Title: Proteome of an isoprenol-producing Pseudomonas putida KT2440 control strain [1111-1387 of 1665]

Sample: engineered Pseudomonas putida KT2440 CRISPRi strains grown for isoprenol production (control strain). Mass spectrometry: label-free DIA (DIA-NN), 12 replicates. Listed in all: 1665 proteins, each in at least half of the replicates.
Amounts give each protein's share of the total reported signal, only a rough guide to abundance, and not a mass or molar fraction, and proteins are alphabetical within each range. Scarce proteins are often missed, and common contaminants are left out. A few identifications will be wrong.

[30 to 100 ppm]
Gene,Protein
allA,Ureidoglycolate lyase
apaH,"Bis(5'-nucleosyl)-tetraphosphatase, symmetrical"
aroQ1,3-dehydroquinate dehydratase 1
aruF,Arginine N-succinyltransferase
bglX,Periplasmic beta-glucosidase
bkdA2,"2-oxoisovalerate dehydrogenase, beta subunit"
cbpM,Chaperone modulatory protein CbpM
ccoO-2,"Cytochrome c oxidase, cbb3-type, subunit II"
cti,Esterified fatty acid cis/trans isomerase
czrR-1,DNA-binding response regulator CzrR
dnaB,Replicative DNA helicase
dsrE,DsrE protein
dut,Deoxyuridine 5'-triphosphate nucleotidohydrolase
dxr,1-deoxy-D-xylulose 5-phosphate reductoisomerase
emrA,Multidrug efflux MFS membrane fusion protein
estB,Carboxylesterase
estC,Carboxylesterase
fadD2,Long-chain-fatty-acid--CoA ligase
fdxA,Ferredoxin 1
fliM,Flagellar motor switch protein FliM
folB,"7,8-dihydroneopterin aldolase"
ftsE,"Cell division ABC transporter, ATP-binding protein FtsE"
ftsK,DNA translocase FtsK
ftsX,Cell division protein FtsX
gatC,Aspartyl/glutamyl-tRNA(Asn/Gln) amidotransferase subunit C
gcvP2,Glycine dehydrogenase (decarboxylating) 2
gloB,Hydroxyacylglutathione hydrolase
glpR,Glycerol-3-phosphate regulon repressor
gmhA,Phosphoheptose isomerase
gmk,Guanylate kinase
hemH,Ferrochelatase
kdtA,3-deoxy-D-manno-octulosonic-acid transferase
lolD,Lipoprotein-releasing system ATP-binding protein LolD
lpdV,Dihydrolipoyl dehydrogenase
lptC,Lipopolysaccharide export system protein LptC
mgtE,Magnesium transporter MgtE
mnmE,tRNA modification GTPase MnmE
mreC,Rod shape determining protein MreC
nicB,Nicotinate dehydrogenase subunit B
nuoA,NADH-quinone oxidoreductase subunit A
nuoN,NADH-quinone oxidoreductase subunit N
panB,3-methyl-2-oxobutanoate hydroxymethyltransferase
pcaB,"3-carboxy-cis,cis-muconate cycloisomerase"
pet18,Aminopyrimidine aminohydrolase
phoU,Phosphate-specific transport system accessory protein PhoU
pilH,Type IV pili response regulator PilH
pncB,Nicotinate phosphoribosyltransferase
ppiA,Peptidyl-prolyl cis-trans isomerase
PP_0139,"Lipoprotein, putative"
PP_0140,Mce/MlaD domain-containing protein
PP_0165,GGDEF domain protein
PP_0166,HlyD family secretion protein
PP_0228,Serine acetyltransferase
PP_0263,Sigma-54 dependent response regulator
PP_0285,Probable Fe(2+)-trafficking protein
PP_0490,"Formate dehydrogenase, iron-sulfur subunit"
PP_0576,"Lipoprotein, putative"
PP_0599,PqiB family protein
PP_0735,"Molybdopterin biosynthesis MoeB protein, putative"
PP_0749,Uncharacterized protein
PP_0756,Phospholipid/glycerol acyltransferase domain-containing protein
PP_0759,Peptidase M48 domain-containing protein
PP_0765,Adhesin
PP_0769,Sensor histidine kinase
PP_0777,Glutathione peroxidase
PP_0797,DUF2383 domain-containing protein
PP_0848,Donor of Fe2+ and regulator of cysteine desulfurase activity
PP_0859,Carbon-nitrogen hydrolase family protein
PP_0914,GGDEF domain protein
PP_0971,SnoaL-like domain-containing protein
PP_1104,AotO-related protein
PP_1162,Glutathione S-transferase family protein
PP_1191,S4 domain protein
PP_1358,Heme iron utilization protein
PP_1359,Membrane protein FxsA
PP_1373,Low-affinity inorganic phosphate transporter
PP_1389,Oxaloacetate decarboxylase
PP_1488,Methyl-accepting chemotaxis transducer
PP_1494,Response regulator/GGDEF domain protein
PP_1518,DUF4197 domain-containing protein
PP_1519,"Lipoprotein, putative"
PP_1657,MazG family protein
PP_1686,Glutathione peroxidase
PP_1790,"Acylneuraminate cytidylyltransferase, putative"
PP_1794,DUF4214 domain-containing protein
PP_1838,Sulfatase N-terminal domain-containing protein
PP_1874,Glutathione peroxidase
PP_1893,"Acyl-CoA dehydrogenase, putative"
PP_1901,UPF0434 protein PP_1901
PP_1971,DUF1285 domain-containing protein
PP_1980,Acyl-CoA thioesterase
PP_2165,Response regulator
PP_2166,Anti-anti-sigma factor
PP_2305,PNPLA domain-containing protein
PP_2307,CHAD domain-containing protein
PP_2309,Terminase
PP_2330,ATP-grasp domain-containing protein
PP_2354,Sensory box histidine kinase/response regulator
PP_2380,Transporter
PP_2536,Glutathione S-transferase family protein
PP_2550,Probable transcriptional regulatory protein PP_2550
PP_2583,"Acetyltransferase, GNAT family"
PP_2666,Rhodanese domain-containing protein
PP_2669,"Outer membrane protein, putative"
PP_2678,"Hydrolase, putative"
PP_3139,"Glycosyl transferase, group 1 family protein"
PP_3147,"Periplasmic polyamine-binding protein, putative"
PP_3155,"Outer membrane ferric siderophore receptor, putative"
PP_3415,"Transcriptional regulator, LacI family"
PP_3680,OLD protein-like TOPRIM domain-containing protein
PP_3705,Uncharacterized protein
PP_3707,DUF6602 domain-containing protein
PP_3738,"Transcriptional regulator VanR, putative"
PP_3758,Response regulator/sensor histidine kinase
PP_3825,DUF1883 domain-containing protein
PP_3834,non-specific serine/threonine protein kinase
PP_3901,DUF1654 domain-containing protein
PP_3924,SCP2 domain-containing protein
PP_3950,Methyl-accepting chemotaxis transducer
PP_3988,ATP-binding protein
PP_4200,Solute-binding protein family 3/N-terminal domain-containing protein
PP_4293,Nucleoside-specific outer membrane channel protein Tsx
PP_4616,YebG family protein
PP_4657,"Metallopeptidase, zinc binding"
PP_4819,Zinc finger/thioredoxin putative domain-containing protein
PP_4842,"Branched-chain amino acid ABC transporter, permease protein, putative"
PP_4845,"Branched-chain amino acid ABC transporter, ATP-binding protein, putative"
PP_4923,Outer membrane efflux protein
PP_4939,Glycosyltransferase family 2 protein
PP_4949,TldD/PmbA family protein
PP_4969,DUF1090 domain-containing protein
PP_5038,Outer membrane protein assembly factor BamE domain-containing protein
PP_5114,Ribosomal RNA small subunit methyltransferase D
PP_5229,DUF484 family protein
PP_5267,Cytochrome c5
PP_5354,Cell wall assembly protein
proC-1,Pyrroline-5-carboxylate reductase
purN,Phosphoribosylglycinamide formyltransferase
queA,S-adenosylmethionine:tRNA ribosyltransferase-isomerase
rbsB,"Ribose ABC transporter, periplasmic ribose-binding protein"
rnk,Nucleoside diphosphate kinase regulator
rph,Ribonuclease PH
rsgA,Small ribosomal subunit biogenesis GTPase RsgA
rsmC,Ribosomal RNA small subunit methyltransferase C
sbcB,Exodeoxyribonuclease I
sdhE,FAD assembly factor SdhE
sixA,Phosphohistidine phosphatase SixA
tesB,Acyl-CoA thioesterase II
thiE,Thiamine-phosphate synthase
thiI,tRNA sulfurtransferase
trmJ,tRNA (cytidine/uridine-2'-O-)-methyltransferase TrmJ
ttg2A,"Toluene tolerance ABC efflux transporter, ATP-binding protein"
ttg2B,"Toluene tolerance ABC efflux transporter, permease"
waaF,Heptosyltransferase II
waaP,Lipopolysaccharide core heptose(I) kinase
wbpY,Glycosyl transferase WbpY
xenB,Xenobiotic reductase B
ybeY,Endoribonuclease YbeY

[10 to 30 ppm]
Symbol,Description
aer-2,Aerotaxis receptor Aer-2
algZ,Alginate biosynthesis transcriptional activator
apaG,Protein ApaG
aroK,Shikimate kinase
aspA,Aspartate ammonia-lyase
aspC,Aspartate aminotransferase
astB,N-succinylarginine dihydrolase
ccmE,Cytochrome c-type biogenesis protein CcmE
cmaX,CmaX protein
cobH,Precorrin-8X methylmutase
cysQ,"3'(2'),5'-bisphosphate nucleotidase"
dppD,"Dipeptide ABC transporter, ATP-binding protein"
dsbE,Thiol:disulfide interchange protein DsbE
epd,D-erythrose-4-phosphate dehydrogenase
folA,Dihydrofolate reductase
gcvH1,Glycine cleavage system H protein 1
hemA,Glutamyl-tRNA reductase
htpX,Protease HtpX
lolB,Outer-membrane lipoprotein LolB
lolE,"Lipoprotein releasing system, permease protein"
lpxB,Lipid-A-disaccharide synthase
lrp,Leucine-responsive regulatory protein
metXS,Homoserine O-succinyltransferase
moeA,Molybdopterin biosynthesis MoeA protein
motA,Flagellar motor protein MotA
mqo3,Probable malate:quinone oxidoreductase 3
mrcB,Penicillin-binding protein 1B
murB,UDP-N-acetylenolpyruvoylglucosamine reductase
nhaA2,Na(+)/H(+) antiporter NhaA 2
nlpD,Lipoprotein NlpD
osmC,Osmotically inducible protein OsmC
pcaD,3-oxoadipate enol-lactone hydrolase
pcm,Protein-L-isoaspartate O-methyltransferase
phhB,Pterin-4-alpha-carbinolamine dehydratase
pntB,NAD(P) transhydrogenase subunit beta
potI,"Putrescine ABC transporter, permease protein"
PP_0063,"Lipid A biosynthesis lauroyl acyltransferase, putative"
PP_0085,DUF883 domain-containing protein
PP_0122,DUF2782 domain-containing protein
PP_0126,Cytochrome c4
PP_0281,"Amino acid ABC transporter, permease protein"
PP_0283,"Amino acid ABC transporter, ATP-binding protein"
PP_0335,Glutathione S-transferase family protein
PP_0346,"Heptose kinase WapQ, putative"
PP_0501,NAD-dependent epimerase/dehydratase family protein
PP_0512,Lipoprotein
PP_0695,Uncharacterized protein
PP_0799,"Porin, putative"
PP_0858,"Aminotransferase, class I"
PP_0886,DUF541 domain-containing protein
PP_0973,Nucleoid-associated protein PP_0973
PP_1214,Probable transcriptional regulatory protein PP_1214
PP_1272,"Multidrug efflux MFS membrane fusion protein, putative"
PP_1274,"Oxidoreductase, short-chain dehydrogenase/reductase family"
PP_1363,Tetratricopeptide repeat protein
PP_1507,tRNA threonylcarbamoyladenosine biosynthesis protein TsaB
PP_1549,"Transcriptional regulator, Cro/CI family"
PP_1628,CinA domain protein
PP_1816,"Alcohol dehydrogenase, zinc-containing"
PP_1898,MotA/TolQ/ExbB proton channel family protein
PP_1918,Endolytic murein transglycosylase
PP_1998,Cell division protein
PP_2032,"ATPase, putative"
PP_2161,Chromosome partitioning protein ParA
PP_2294,Uncharacterized protein
PP_2306,"Lipoprotein, putative"
PP_2474,Glutathione S-transferase family protein
PP_2476,"Alcohol dehydrogenase, zinc-containing"
PP_2677,Quinoprotein dehydrogenase-associated SoxYZ-like carrier
PP_2794,"Oxidoreductase, short chain dehydrogenase/reductase family"
PP_2942,Response regulator
PP_3106,Uncharacterized protein
PP_3135,"Glycosyl transferase, putative"
PP_3377,"2-ketogluconate transporter, putative"
PP_3669,"Transcriptional regulator, LysR family"
PP_3827,Nitronate monooxygenase
PP_4147,"Peptide ABC transporter, periplamic peptide-binding protein"
PP_4199,"Lipoprotein, putative"
PP_4287,2-oxo-4-hydroxy-4-carboxy-5-ureidoimidazoline decarboxylase
PP_4295,"Transcriptional regulator, TetR family"
PP_4316,D-isomer specific 2-hydroxyacid dehydrogenase family protein
PP_4319,Lipoprotein
PP_4334,ParA family protein
PP_4364,"Anti-sigma F factor antagonist, putative"
PP_4539,"Transcriptional regulator, LysR family"
PP_4555,YCII-related domain-containing protein
PP_4562,Uncharacterized protein
PP_4799,"Muramoyltetrapeptide carboxypeptidase, putative"
PP_4856,"Bacterioferritin, putative"
PP_4857,Uncharacterized protein YhjG
PP_4904,"Motility protein, MotB family"
PP_4906,HDOD domain-containing protein
PP_4943,"Glycosyl transferase, putative"
PP_4987,"Chemotaxis protein, putative"
PP_4988,"Type IV pili sensor histidine kinase/response regulator, PilL/ChpA fusion protein"
PP_5023,"Amino acid ABC transporter, permease protein"
PP_5099,DUF4426 domain-containing protein
PP_5100,dITP/XTP pyrophosphatase
PP_5120,Aldehyde dehydrogenase
PP_5165,"Lipoprotein, putative"
PP_5203,5-formyltetrahydrofolate cyclo-ligase
PP_5273,"Oxidoreductase, putative"
PP_5279,(S)-ureidoglycine aminohydrolase cupin domain-containing protein
PP_5305,Epimerase/dehydratase-related protein
PP_5345,"Acetyltransferase, GNAT family"
PP_5400,IrrE N-terminal-like domain-containing protein
quiP,Acyl-homoserine lactone acylase QuiP
rbsR,Ribose operon repressor
ribE-1,"Riboflavin synthase, alpha subunit"
rimM,Ribosome maturation factor RimM
rmlC,"dTDP-4-dehydrorhamnose 3,5-epimerase"
rpmE,Large ribosomal subunit protein bL31
rsmJ,Ribosomal RNA small subunit methyltransferase J
rubB,Rubredoxin reductase
selB,Selenocysteine-specific translation elongation factor
selD,"Selenide, water dikinase"
surE,5'-nucleotidase SurE
tsaC,Threonylcarbamoyl-AMP synthase
xseB,Exodeoxyribonuclease 7 small subunit